LOC101838061, Protein NipSnap homolog 3B, Mesocricetus auratus

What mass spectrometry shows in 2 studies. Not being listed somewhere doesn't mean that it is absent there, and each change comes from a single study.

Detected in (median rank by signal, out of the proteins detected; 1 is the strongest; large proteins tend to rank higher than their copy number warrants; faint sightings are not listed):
- BHK-21 cells | #960 of 7000 (1 study)
- inferior colliculus | #1400 of 5000 (1 study)

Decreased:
- 4 °C cold exposure vs 37 °C, in hamster BHK-21 fibroblast cells: 1.4-fold (n=4)